== Drosophila melanogaster snama, Something that sticks like glue, isoform A ==

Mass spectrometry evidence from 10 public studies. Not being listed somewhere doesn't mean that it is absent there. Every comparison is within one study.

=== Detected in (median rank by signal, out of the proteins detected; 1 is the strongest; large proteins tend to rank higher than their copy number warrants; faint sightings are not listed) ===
- testis: no. 2000 of 5700 (1 study)
- S2R+ cells: no. 2200 of 4200 (1 study)
- head: no. 2600 of 4600 (2 studies, 2000 to 3200)
- prepupa: no. 4400 of 6900 (1 study)

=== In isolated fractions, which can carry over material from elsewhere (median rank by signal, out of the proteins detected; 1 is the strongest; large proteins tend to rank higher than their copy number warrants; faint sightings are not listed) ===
- S2 cells, lipid droplets: no. 820 of 4100 (1 study)
- L2-4 cells, final pellet: no. 810 of 3300 (1 study)

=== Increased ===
- Fl(2)d knockdown vs lacZ control knockdown, in Drosophila S2R+ cells: 1.6x (n=4)

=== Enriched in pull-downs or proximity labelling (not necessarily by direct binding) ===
- UV crosslinked vs non-crosslinked, in oligo-dT polyA+ RNA pull-downs from Drosophila S2 cells: 44x (n=3)
- formaldehyde crosslinked vs non-crosslinked, in oligo-dT polyA+ RNA pull-downs from Drosophila S2 cells: 53x (n=3)
- anti-RPII215 IP from UV-irradiated cells vs control IgG IP, in immunoprecipitates from Drosophila melanogaster S2 cells: 7.2x (n=6)

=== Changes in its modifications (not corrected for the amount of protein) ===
- K324 SUMOylation (diGly remnant on lysine) (Q9XZ21): 6xHis-SUMO-TR pull-down vs wild-type control pull-down, in ovaries of adult Drosophila melanogaster, Ni-affinity purified and K-GG enriched: quantified only in His-SUMO (n=3)